Macaca fascicularis EIF3M (Eukaryotic translation initiation factor 3 subunit M)

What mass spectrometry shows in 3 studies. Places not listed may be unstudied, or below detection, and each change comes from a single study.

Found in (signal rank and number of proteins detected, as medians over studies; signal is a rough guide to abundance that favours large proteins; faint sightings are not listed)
* sperm	#980 of 1500 (1 study)
* spinal cord	#1900 of 5200 (1 study)
* cerebral cortex	#2200 of 5300 (1 study)
* liver	#2200 of 4300 (1 study)